# PP_3219 (Alkansulfonate monooxygenase, putative), Pseudomonas putida [Q88HY4]

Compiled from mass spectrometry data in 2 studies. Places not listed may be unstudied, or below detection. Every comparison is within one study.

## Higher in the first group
0.5 uM PQQ vs DMSO, start-phase culture, in Pseudomonas putida KT2440 cells: 1.8x (n=4)
50 uM PQQ vs DMSO, start-phase culture, in Pseudomonas putida KT2440 cells: 2.2x (n=4)

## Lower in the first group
24 h vs 8 h in deepwell plates, in Pseudomonas putida KT2440 engineered strain 2595: 3x (n=3)
48 h vs 8 h in deepwell plates, in Pseudomonas putida KT2440 engineered strain 2595: 2.7x (n=3)